# Adenylosuccinate lyase (ade8) in Schizosaccharomyces pombe

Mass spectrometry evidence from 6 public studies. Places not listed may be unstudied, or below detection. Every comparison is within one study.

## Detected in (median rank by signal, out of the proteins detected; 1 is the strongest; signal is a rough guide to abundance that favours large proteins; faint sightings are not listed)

- cultured cells: no. 170 of 1800 (4 studies, 110 to 240)

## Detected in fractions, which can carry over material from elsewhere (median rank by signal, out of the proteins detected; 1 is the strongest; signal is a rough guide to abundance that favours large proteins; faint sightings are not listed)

- cultured cells, culture medium: no. 400 of 2800 (1 study)

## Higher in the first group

- culture medium of Schizosaccharomyces pombe cells grown in defined synthetic medium for 12 h | phosphate starvation for 12 h vs phosphate-replete medium | 3.3-fold (n=3)

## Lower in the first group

- Schizosaccharomyces pombe whole-cell lysates | phosphate-free medium for 12 h vs before starvation | 1.4-fold
- Schizosaccharomyces pombe whole-cell lysates | phosphate-free medium for 24 h vs before starvation | 1.5-fold